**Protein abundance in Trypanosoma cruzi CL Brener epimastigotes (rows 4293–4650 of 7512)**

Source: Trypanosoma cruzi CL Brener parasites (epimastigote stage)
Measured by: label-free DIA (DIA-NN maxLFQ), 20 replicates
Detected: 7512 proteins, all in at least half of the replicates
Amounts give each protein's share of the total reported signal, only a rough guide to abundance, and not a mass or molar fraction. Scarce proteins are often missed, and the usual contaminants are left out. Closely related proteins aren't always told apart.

symbol	protein_name	amount (ppm)	seen_in
Tc00.1047053511589.90	CobW/HypB/UreG nucleotide-binding domain-containing protein	17	20/20
Tc00.1047053507023.90	AAA+ ATPase domain-containing protein	17	20/20
Tc00.1047053510339.54	Uncharacterized protein	17	20/20
Tc00.1047053505163.30	Kri1-like C-terminal domain-containing protein	17	20/20
Tc00.1047053509455.120	Peptide chain release factor 1, putative	17	20/20
Tc00.1047053507673.30	Uncharacterized protein	17	20/20
Tc00.1047053507949.20	RWD domain-containing protein	17	20/20
Tc00.1047053509253.20	Tubulin tyrosine ligase, putative	17	20/20
Tc00.1047053511323.20	LSM domain-containing protein	17	20/20
Tc00.1047053511277.330	Uracil-DNA glycosylase	17	20/20
Tc00.1047053504741.170	Dual specificity protein phosphatase, putative	17	20/20
Tc00.1047053507991.80	High-temperature-induced dauer-formation protein	17	20/20
Tc00.1047053511621.100	MSP domain-containing protein	17	20/20
Tc00.1047053504109.140	DNA-directed RNA polymerase	17	20/20
Tc00.1047053509171.40	Uncharacterized protein	17	20/20
Tc00.1047053509171.20	Uncharacterized protein	17	20/20
Tc00.1047053509733.150	Serine protease	17	20/20
Tc00.1047053511657.20	Protein kinase, putative	17	20/20
Tc00.1047053506789.230	Uncharacterized protein	17	20/20
Tc00.1047053504109.20	Nucleoporin	17	20/20
Tc00.1047053504741.110	Ribosomal RNA small subunit methyltransferase NEP1	17	20/20
Tc00.1047053503925.80	CDP-diacylglycerol--inositol 3-phosphatidyltransferase	17	20/20
Tc00.1047053509317.109	ICAM-like surface protein	17	20/20
Tc00.1047053506713.30	ATP-dependent RNA helicase	17	20/20
Tc00.1047053509229.130	PNPLA domain-containing protein	17	20/20
Tc00.1047053511751.166	Papain-like cysteine peptidase	17	20/20
Tc00.1047053511249.40	Uncharacterized protein	17	20/20
Tc00.1047053504157.100	LIM zinc-binding domain-containing protein	17	20/20
Tc00.1047053509767.10	Neutral sphingomyelinase activation associated factor-like protein	17	20/20
Tc00.1047053506635.50	Uncharacterized protein	17	20/20
KATNA1	Katanin p60 ATPase-containing subunit A1	17	20/20
Tc00.1047053506885.390	AMP deaminase	17	20/20
Tc00.1047053506685.10	Trafficking protein particle complex subunit 11 domain-containing protein	17	20/20
Tc00.1047053505037.50	Small GTP-binding protein RAB6, putative	17	20/20
Tc00.1047053508637.69	Uncharacterized protein	17	20/20
Tc00.1047053506825.80	YEATS domain-containing protein	17	20/20
Tc00.1047053508949.30	U2A'/phosphoprotein 32 family A C-terminal domain-containing protein	17	20/20
Tc00.1047053503551.20	Cyclin 11	17	20/20
Tc00.1047053511019.99	Glutathione peroxidase	17	20/20
Tc00.1047053505009.49	GOLD domain-containing protein	17	20/20
Tc00.1047053510945.50	GPI transamidase component Tta1	17	20/20
Tc00.1047053508641.80	J domain-containing protein	17	20/20
Tc00.1047053503719.39	Uncharacterized protein	17	16/20
Tc00.1047053504073.10	Endonuclease/exonuclease/phosphatase, putative	17	20/20
Tc00.1047053508909.339	Uncharacterized protein	17	20/20
Tc00.1047053510729.30	MRH domain-containing protein	17	20/20
Tc00.1047053503905.40	Probable cytosolic iron-sulfur protein assembly protein CIAO1 homolog	17	20/20
Tc00.1047053511189.100	Spt6 SH2 domain-containing protein	17	20/20
Tc00.1047053509939.10	Uncharacterized protein	17	20/20
Tc00.1047053510719.310	Tetratricopeptide SHNi-TPR domain-containing protein	17	20/20
Tc00.1047053510187.430	Mismatch repair protein MSH6, putative	17	20/20
Tc00.1047053511625.20	Central apparatus associated protein C1a-18	17	20/20
Tc00.1047053510885.80	CSD domain-containing protein	17	20/20
Tc00.1047053511809.50	Uncharacterized protein	17	19/20
Tc00.1047053506869.70	Mitochondrial structure specific endonuclease I (SSE-1), putative	17	20/20
Tc00.1047053506869.60	Protein kinase, putative	17	20/20
Tc00.1047053506263.40	ESCRT-II complex subunit VPS22	17	20/20
Tc00.1047053507027.59	Pre-mRNA cleavage complex II Clp1 protein, putative	17	20/20
Tc00.1047053508277.290	Rab-GAP TBC domain-containing protein	17	20/20
Tc00.1047053510149.70	C2H2-type domain-containing protein	17	20/20
Tc00.1047053506679.30	C2 domain-containing protein	17	20/20
Tc00.1047053510901.130	Methyltransferase domain containing protein	17	20/20
Tc00.1047053508479.213	Uncharacterized protein	17	20/20
Tc00.1047053506825.70	Threonine dehydratase-like, putative	17	20/20
Tc00.1047053509053.160	Succinate dehydrogenase assembly factor 2, mitochondrial	17	13/20
Tc00.1047053504009.30	Uncharacterized protein	17	20/20
Tc00.1047053509211.10	Uncharacterized protein	17	20/20
Tc00.1047053508257.200	Protein-serine/threonine kinase	17	20/20
Tc00.1047053508207.160	Lipid droplet-associated hydrolase	17	20/20
Tc00.1047053506337.140	Uncharacterized protein	17	20/20
Tc00.1047053511263.50	C3H1-type domain-containing protein	17	20/20
Tc00.1047053506297.30	Sister chromatid cohesion protein	17	20/20
Tc00.1047053504213.29	Uncharacterized protein	17	20/20
Tc00.1047053506777.90	Phosphatidylinositol-4-phosphate 5-kinase	17	20/20
Tc00.1047053506885.430	Glycine cleavage system H protein	17	20/20
Tc00.1047053507795.20	Uncharacterized protein	17	20/20
Tc00.1047053507991.130	Uncharacterized protein	17	20/20
Tc00.1047053506195.70	PrimPol-like protein 2	17	20/20
Tc00.1047053506107.20	tRNA-dihydrouridine(16/17) synthase [NAD(P)(+)]	17	20/20
Tc00.1047053510359.130	Bromo domain-containing protein	17	20/20
Tc00.1047053511217.160	WW domain-containing protein	17	20/20
Tc00.1047053510143.17	Uncharacterized protein	17	20/20
Tc00.1047053510431.280	RNA editing complex protein MP46, putative	17	20/20
Tc00.1047053508879.90	Uncharacterized protein	17	20/20
Tc00.1047053509885.20	Uncharacterized protein	17	20/20
Tc00.1047053507645.40	RING-type E3 ubiquitin transferase	17	20/20
Tc00.1047053508307.140	Transmembrane protein	17	20/20
Tc00.1047053509179.110	Protein SDA1	17	20/20
Tc00.1047053508445.90	Uncharacterized protein	17	20/20
Tc00.1047053503683.20	Uncharacterized protein	17	14/20
Tc00.1047053504215.50	ACT domain-containing protein	16	20/20
Tc00.1047053510425.28	Uncharacterized protein	16	20/20
Tc00.1047053506559.540	SEC7 domain-containing protein	16	20/20
Tc00.1047053508461.450	SET domain-containing protein	16	20/20
Tc00.1047053508799.80	mRNA (guanine-N(7))-methyltransferase	16	20/20
Tc00.1047053509767.40	Pre-mRNA-splicing factor SYF1	16	20/20
Tc00.1047053507257.130	Uncharacterized protein	16	20/20
Tc00.1047053511717.190	Uncharacterized protein	16	20/20
Tc00.1047053511367.280	PD-(D/E)XK endonuclease-like domain-containing protein	16	20/20
Tc00.1047053509029.170	Palmitoyltransferase	16	20/20
Tc00.1047053510519.30	Mitochondrial structure specific endonuclease I (SSE-1), putative	16	18/20
Tc00.1047053510663.40	CFAP410 C-terminal domain-containing protein	16	20/20
Tc00.1047053503401.40	Glycosyl transferase, putative	16	20/20
Tc00.1047053503953.20	Uncharacterized protein	16	20/20
Tc00.1047053509717.100	Membrane-bound acid phosphatase 2, putative	16	20/20
Tc00.1047053508173.170	non-specific serine/threonine protein kinase	16	11/20
Tc00.1047053511031.40	Cornichon protein	16	20/20
Tc00.1047053506779.100	RNA-binding protein, putative	16	20/20
Tc00.1047053507011.40	Uncharacterized protein	16	20/20
Tc00.1047053507517.100	Pseudouridylate synthase I, putative	16	20/20
Tc00.1047053506401.250	Uncharacterized protein	16	20/20
Tc00.1047053508209.150	ER membrane protein complex subunit 7 beta-sandwich domain-containing protein	16	20/20
Tc00.1047053507587.24	Dispersed gene family protein 1 (DGF-1), putative	16	20/20
Tc00.1047053507787.30	Uncharacterized protein	16	20/20
Tc00.1047053507053.150	Uncharacterized protein	16	20/20
Tc00.1047053506297.110	ATPase, putative	16	20/20
Tc00.1047053511529.180	Guanine nucleotide-binding protein subunit beta-like protein	16	20/20
Tc00.1047053507017.60	Uncharacterized protein	16	20/20
Tc00.1047053509767.130	LicD/FKTN/FKRP nucleotidyltransferase domain-containing protein	16	20/20
Tc00.1047053510599.30	Serine/threonine-protein phosphatase 4 regulatory subunit 3-like central domain-containing protein	16	20/20
Tc00.1047053507277.30	DUF3456 domain-containing protein	16	20/20
Tc00.1047053511217.20	Present in the outer mitochondrial membrane proteome 41	16	20/20
Tc00.1047053508669.10	Uncharacterized protein	16	20/20
Tc00.1047053503829.40	BING4 C-terminal domain-containing protein	16	20/20
Tc00.1047053507517.40	Importin N-terminal domain-containing protein	16	20/20
Tc00.1047053508787.30	Pumilio/PUF RNA binding protein 3, putative	16	20/20
Tc00.1047053511231.30	Uncharacterized protein	16	20/20
Tc00.1047053506793.70	Conserved oligomeric Golgi complex subunit 4	16	20/20
Tc00.1047053509829.20	Isovaleryl-coA dehydrogenase, putative	16	20/20
Tc00.1047053509895.60	C2 domain-containing protein	16	20/20
Tc00.1047053510311.150	MP99, putative	16	20/20
Tc00.1047053510581.9	Receptor-type adenylate cyclase, putative	16	20/20
Tc00.1047053511867.150	Histone RNA hairpin-binding protein RNA-binding domain-containing protein	16	20/20
Tc00.1047053506265.200	Calponin-homology (CH) domain-containing protein	16	20/20
Tc00.1047053506147.140	Uncharacterized protein	16	20/20
Tc00.1047053509005.60	Uncharacterized protein	16	20/20
Tc00.1047053508799.260	Nodulin-like domain-containing protein	16	20/20
Tc00.1047053509409.10	Protein kinase, putative	16	20/20
Tc00.1047053511589.170	Oxidoreductase, putative	16	20/20
Tc00.1047053511261.150	Transmembrane protein	16	20/20
Tc00.1047053506289.50	Uncharacterized protein	16	20/20
Tc00.1047053510773.100	Flagellar Member 4	16	20/20
Tc00.1047053504427.150	Oxidoreductase-like protein, putative	16	20/20
Tc00.1047053509779.4	Phosphatidylinositol N-acetylglucosaminyltransferase subunit H conserved domain-containing protein	16	20/20
Tc00.1047053506893.90	Alpha-1,2-fucosyltransferase	16	20/20
Tc00.1047053506363.10	Uncharacterized protein	16	20/20
Tc00.1047053511167.110	Uncharacterized protein	16	20/20
Tc00.1047053506755.30	Uncharacterized protein	16	20/20
Tc00.1047053511621.259	EMG1/NEP1 methyltransferase	16	20/20
Tc00.1047053508739.40	Uncharacterized protein	16	20/20
Tc00.1047053509809.10	Electron transfer protein, putative	16	20/20
Tc00.1047053508051.20	Uncharacterized protein	16	20/20
Tc00.1047053456097.30	Glycerophosphoryl diester phosphodiesterase, putative	16	20/20
Tc00.1047053504037.20	AAA+ ATPase domain-containing protein	16	20/20
Tc00.1047053509819.20	BRO1 domain-containing protein	16	20/20
Tc00.1047053506467.4	PQ loop repeat protein	16	20/20
Tc00.1047053509877.20	Cap-specific mRNA (nucleoside-2'-O-)-methyltransferase	16	20/20
Tc00.1047053506739.190	Serine/threonine protein kinase, putative	16	20/20
Tc00.1047053504157.90	NEDD8-activating enzyme E1 regulatory subunit	16	20/20
Tc00.1047053511245.170	Uncharacterized protein	16	20/20
Tc00.1047053509175.18	Uncharacterized protein	16	20/20
Tc00.1047053506503.90	Kinesin, putative	16	20/20
Tc00.1047053511269.50	Protein kinase A catalytic subunit, putative	16	20/20
Tc00.1047053506529.400	MINDY4 N-terminal dimerisation domain-containing protein	16	20/20
Tc00.1047053507739.80	Uncharacterized protein	16	20/20
Tc00.1047053510355.210	Uncharacterized protein	16	20/20
Tc00.1047053511277.570	60S ribosomal protein L7, putative	16	20/20
Tc00.1047053510963.30	mRNA (guanine-N(7))-methyltransferase	16	20/20
Tc00.1047053508577.120	Uncharacterized protein	16	20/20
Tc00.1047053506583.4	non-specific serine/threonine protein kinase	16	20/20
Tc00.1047053510689.20	Dihydropteridine reductase	16	20/20
Tc00.1047053506743.30	50S ribosomal protein L17, putative	16	20/20
Tc00.1047053508241.104	Uncharacterized protein	16	20/20
Tc00.1047053508211.70	ApaG domain-containing protein	16	20/20
Tc00.1047053509047.110	Rac serine-threonine kinase, putative	16	20/20
Tc00.1047053511211.150	Gamma-tubulin complex subunit, putative	16	20/20
Tc00.1047053506287.100	WWE domain-containing protein	16	20/20
Tc00.1047053510301.30	Uncharacterized protein	16	20/20
Tc00.1047053506485.60	Uncharacterized protein	16	20/20
Tc00.1047053506825.200	Uncharacterized protein	16	20/20
Tc00.1047053510759.134	Chaperone DnaJ protein, putative	16	20/20
Tc00.1047053504741.80	Pleckstrin homology domain-containing protein	16	20/20
Tc00.1047053511041.50	Flagellum transition zone component, putative	16	20/20
Tc00.1047053506855.370	Transcription factor IIIC subunit 5 HTH domain-containing protein	16	20/20
Tc00.1047053509757.10	Trans-sialidase	16	20/20
Tc00.1047053506147.150	PIH1 domain-containing protein 1	16	20/20
Tc00.1047053505999.60	Uncharacterized protein	16	20/20
Tc00.1047053510731.40	Katanin, putative	16	20/20
Tc00.1047053510609.100	Uncharacterized protein	16	20/20
Tc00.1047053508299.50	Uncharacterized protein	16	20/20
Tc00.1047053506503.60	Methyltransferase type 11 domain-containing protein	16	20/20
Tc00.1047053504047.40	Kinesin, putative	16	20/20
Tc00.1047053506937.20	Uncharacterized protein	16	20/20
Tc00.1047053506925.400	RRM domain-containing protein	16	20/20
Tc00.1047053509671.20	Uncharacterized protein	16	20/20
Tc00.1047053504057.130	Uncharacterized protein	16	20/20
Tc00.1047053511313.40	ATP-dependent RNA helicase, putative	16	20/20
Tc00.1047053510311.50	RRM domain-containing protein	16	18/20
Tc00.1047053506773.160	Leucine-rich repeat protein (LRRP)	16	20/20
Tc00.1047053506825.150	Uncharacterized protein	16	20/20
Tc00.1047053508355.130	Uncharacterized protein	16	20/20
Tc00.1047053506363.90	Aminoacylase, putative	16	20/20
Tc00.1047053511367.100	Uncharacterized protein	16	20/20
Tc00.1047053506195.270	Pseudouridine synthase I TruA alpha/beta domain-containing protein	16	20/20
Tc00.1047053509213.100	3-ketoacyl-CoA reductase	16	20/20
Tc00.1047053506529.516	V-type proton ATPase subunit F	16	20/20
Tc00.1047053511245.24	Potassium channel domain-containing protein	16	20/20
Tc00.1047053504827.110	Conserved oligomeric Golgi complex subunit 2	16	20/20
Tc00.1047053503735.30	Polycystin cation channel PKD1/PKD2 domain-containing protein	16	20/20
Tc00.1047053510661.70	J domain-containing protein	16	20/20
Tc00.1047053507641.239	Uncharacterized protein	16	20/20
Tc00.1047053503651.20	Uncharacterized protein	16	20/20
Tc00.1047053511249.50	Ubiquinone biosynthesis protein	16	20/20
Tc00.1047053509073.80	FYVE-type domain-containing protein	16	19/20
Tc00.1047053505999.110	Uncharacterized protein	16	20/20
Tc00.1047053507511.20	LicD/FKTN/FKRP nucleotidyltransferase domain-containing protein	16	20/20
Tc00.1047053509769.140	Lipid/polyisoprenoid-binding YceI-like domain-containing protein	16	20/20
Tc00.1047053508891.130	Uncharacterized protein	16	20/20
Tc00.1047053507665.30	Ferric reductase, putative	16	20/20
Tc00.1047053506279.140	Trans-sialidase, putative	16	20/20
Tc00.1047053507629.10	DNA-directed RNA polymerase	16	20/20
Tc00.1047053509721.60	NAD(+) ADP-ribosyltransferase	16	20/20
Tc00.1047053508271.30	MEX67-like NTF2-like domain-containing protein	16	20/20
Tc00.1047053508349.30	Uncharacterized protein	16	20/20
Tc00.1047053503879.90	Uncharacterized protein	16	20/20
Tc00.1047053508409.110	Uncharacterized protein	16	20/20
Tc00.1047053504149.140	TRUD domain-containing protein	16	20/20
Tc00.1047053509729.20	Conserved oligomeric Golgi complex subunit 3	16	20/20
Tc00.1047053503891.50	Uncharacterized protein	16	20/20
Tc00.1047053510405.9	Cilia- and flagella-associated protein 43	16	20/20
Tc00.1047053510963.39	PUB domain-containing protein	16	17/20
Tc00.1047053511537.50	Chaperone DnaJ protein, putative	16	20/20
Tc00.1047053510509.9	Uncharacterized protein	16	20/20
Tc00.1047053507669.180	Cap-specific mRNA (nucleoside-2'-O-)-methyltransferase	16	20/20
Tc00.1047053511751.160	CRAL-TRIO domain-containing protein	16	20/20
Tc00.1047053510305.40	t-SNARE coiled-coil homology domain-containing protein	16	20/20
Tc00.1047053507811.50	Uncharacterized protein	16	20/20
Tc00.1047053504179.20	Uncharacterized protein	16	20/20
Tc00.1047053504883.60	F-box domain-containing protein	16	20/20
Tc00.1047053507787.140	C3H1-type domain-containing protein	16	20/20
Tc00.1047053509537.90	Nodulin-like domain-containing protein	16	20/20
Tc00.1047053506505.50	C-CAP/cofactor C-like domain-containing protein	16	20/20
Tc00.1047053509203.30	Hd phosphohydrolase family protein	16	20/20
Tc00.1047053507609.10	Nuclear pore protein	16	20/20
Tc00.1047053506213.90	MORN repeat-containing protein 3	15	20/20
Tc00.1047053506793.20	Ankyrin repeat protein	15	20/20
Tc00.1047053504047.70	Uncharacterized protein	15	20/20
Tc00.1047053511807.80	Methyltransferase, putative	15	20/20
Tc00.1047053509791.140	Uncharacterized protein	15	20/20
Tc00.1047053508465.60	Uncharacterized protein	15	20/20
Tc00.1047053510947.30	Uncharacterized protein	15	10/20
Tc00.1047053507275.50	Uncharacterized protein	15	20/20
Tc00.1047053509843.10	Retrotransposon hot spot (RHS) protein, putative	15	20/20
Tc00.1047053507923.30	Vacuolar assembly protein vps41, putative	15	20/20
Tc00.1047053510667.60	Peptidyl-prolyl cis-trans isomerase	15	20/20
Tc00.1047053508317.10	Cysteine proteinase, putative	15	20/20
Tc00.1047053508153.850	Uncharacterized protein	15	20/20
Tc00.1047053508837.160	Mitochondrial RNA binding complex 1 subunit	15	20/20
Tc00.1047053511075.40	Cullin, putative	15	20/20
Tc00.1047053510657.120	Yos1-like protein	15	19/20
Tc00.1047053506679.50	RNA helicase	15	20/20
Tc00.1047053511361.80	Uncharacterized protein	15	20/20
Tc00.1047053510885.100	SMP-LTD domain-containing protein	15	20/20
Tc00.1047053506435.150	Uncharacterized protein	15	20/20
Tc00.1047053504033.21	Hexosyltransferase	15	20/20
Tc00.1047053511511.120	SAM-dependent methyltransferase	15	20/20
Tc00.1047053506933.80	DNA-directed RNA polymerases I, II, and III subunit RPABC3	15	20/20
Tc00.1047053507081.70	Pseudouridine synthase RsuA/RluA-like domain-containing protein	15	20/20
Srv2	G-actin binding protein, putative	15	20/20
Tc00.1047053509967.140	Uncharacterized protein	15	20/20
Tc00.1047053508533.30	Katanin-like protein, putative	15	16/20
Tc00.1047053511249.34	Uncharacterized protein	15	20/20
Tc00.1047053509965.170	Transmembrane protein	15	20/20
Tc00.1047053507081.139	Ig-like domain-containing protein	15	20/20
Tc00.1047053510659.257	1-alkyl-2-acetylglycerophosphocholine esterase	15	20/20
Tc00.1047053510187.439	LicD/FKTN/FKRP nucleotidyltransferase domain-containing protein	15	20/20
Tc00.1047053506533.70	Uncharacterized protein	15	20/20
Tc00.1047053503671.30	Leucine-rich repeat protein, putative	15	20/20
Tc00.1047053508207.70	adenine phosphoribosyltransferase	15	20/20
Tc00.1047053508111.40	HECT domain-containing protein	15	20/20
Tc00.1047053508543.10	DNA polymerase sigma, putative	15	20/20
Tc00.1047053506181.70	Uncharacterized protein	15	20/20
Tc00.1047053504741.70	Acyl-CoA oxidase C-terminal domain-containing protein	15	20/20
Tc00.1047053503879.100	Uncharacterized protein	15	20/20
Tc00.1047053509213.50	PRA1 family protein	15	20/20
Tc00.1047053510303.180	Protein NO VEIN C-terminal domain-containing protein	15	20/20
Tc00.1047053507221.80	5'-3' exonuclease XRNC, putative	15	20/20
Tc00.1047053505843.30	DNA repair protein Rad9	15	20/20
Tc00.1047053503651.30	Thiopurine S-methyltransferase	15	20/20
Tc00.1047053510757.20	Short-chain dehydrogenase	15	20/20
Tc00.1047053507641.100	MORN repeat-containing protein	15	20/20
Tc00.1047053504159.10	Nucleoporin NSP1-like C-terminal domain-containing protein	15	20/20
Tc00.1047053510143.50	Uncharacterized protein	15	20/20
Tc00.1047053424795.10	Uncharacterized protein	15	20/20
Tc00.1047053511517.10	Uncharacterized protein	15	20/20
Tc00.1047053509611.50	NAD(P)-binding domain-containing protein	15	20/20
Tc00.1047053511367.230	Adrenodoxin reductase, putative	15	20/20
Tc00.1047053511715.30	Survival motor neuron Tudor domain-containing protein	15	19/20
Tc00.1047053509179.120	Uncharacterized protein	15	20/20
Tc00.1047053508827.130	IQ calmodulin-binding motif containing protein	15	20/20
Tc00.1047053503823.169	Protein kinase, putative	15	13/20
Tc00.1047053509033.60	Transmembrane protein	15	20/20
Tc00.1047053510329.360	Fungal lipase-like domain-containing protein	15	20/20
Tc00.1047053509803.40	5-oxoprolinase, putative	15	20/20
Tc00.1047053506201.140	Uncharacterized protein	15	20/20
Tc00.1047053507641.64	Uncharacterized protein	15	20/20
Tc00.1047053506829.10	Dymeclin	15	20/20
Tc00.1047053504161.20	Chromosome partition protein Smc	15	20/20
Tc00.1047053509119.30	Uncharacterized protein	15	20/20
Tc00.1047053511249.90	Mannose-P-dolichol utilization defect 1 protein homolog	15	18/20
Tc00.1047053508445.60	Uncharacterized protein	15	20/20
Tc00.1047053511393.20	Rhomboid-like protein, putative	15	20/20
Tc00.1047053506479.30	Uncharacterized protein	15	20/20
Tc00.1047053510435.40	GPI transamidase component Tta1, putative	15	20/20
Tc00.1047053503657.70	protein-tyrosine-phosphatase	15	20/20
Tc00.1047053509911.120	Uncharacterized protein	15	20/20
Tc00.1047053509205.20	Uncharacterized protein	15	20/20
ARPC1	Actin-related protein 2/3 complex subunit	15	20/20
Tc00.1047053510345.40	Paraquat-inducible protein A	15	20/20
Tc00.1047053511499.10	MI domain-containing protein	15	20/20
Tc00.1047053509569.170	Uncharacterized protein	15	20/20
Tc00.1047053506155.80	Uncharacterized protein	15	19/20
Tc00.1047053509715.30	Cullin-like protein, putative	15	20/20
Tc00.1047053437121.9	Uncharacterized protein	15	20/20
Tc00.1047053509951.30	Uncharacterized protein	15	20/20
Tc00.1047053510971.69	Cilia- and flagella-associated protein 43	15	20/20
Tc00.1047053504797.34	N-acetyltransferase, putative	15	20/20
Tc00.1047053508851.59	ATP synthase, putative	15	20/20
Tc00.1047053503515.20	RNA-editing complex protein MP81, putative	15	20/20
Tc00.1047053511749.9	Abnormal spindle-like microcephaly-associated protein ASH domain-containing protein	15	20/20
Tc00.1047053508919.80	Uncharacterized protein	15	20/20
Tc00.1047053506811.210	Cell division cycle protein 45 (CDC45), putative	15	20/20
Tc00.1047053511819.30	Uncharacterized protein	15	19/20
Tc00.1047053508411.90	DNA 3'-5' helicase	15	20/20
Tc00.1047053506945.10	EF-hand domain-containing protein	15	20/20
Tc00.1047053506957.110	SNF-7-like protein, putative	15	10/20
Tc00.1047053509145.10	RING-type domain-containing protein	15	20/20
Tc00.1047053506739.130	Serine/threonine-protein phosphatase	15	20/20
Tc00.1047053511311.70	Non-specific serine/threonine protein kinase	15	20/20
Tc00.1047053482319.10	Uncharacterized protein	15	20/20
Tc00.1047053508465.130	Uncharacterized protein	15	20/20
Tc00.1047053507519.20	Uncharacterized protein	15	20/20
Tc00.1047053506357.190	Uncharacterized protein	15	20/20
Tc00.1047053504147.280	Trypanothione synthetase-like protein, putative	15	20/20
Tc00.1047053508625.70	mRNA (guanine-N(7))-methyltransferase	15	20/20
EB1	End-binding protein 1	15	20/20
Tc00.1047053508307.120	Rab-GAP TBC domain-containing protein	15	20/20
Tc00.1047053506363.110	RNA ligase (ATP)	15	19/20
Tc00.1047053506621.70	Uncharacterized protein	15	20/20
Tc00.1047053510491.20	Dynein light chain, putative	15	10/20
Tc00.1047053506737.20	Protein kinase, putative	15	20/20
Tc00.1047053511461.30	THUMP domain-containing protein	15	20/20
Tc00.1047053504057.30	Uncharacterized protein	15	20/20
Tc00.1047053510173.80	Uncharacterized protein	15	20/20
Tc00.1047053504225.10	Peptidase S54 rhomboid domain-containing protein	15	20/20
Tc00.1047053510283.80	Uncharacterized protein	15	20/20
Tc00.1047053511907.70	Short chain dehydrogenase/reductase, putative	15	20/20
Tc00.1047053506561.10	Helicase-like protein, putative	15	20/20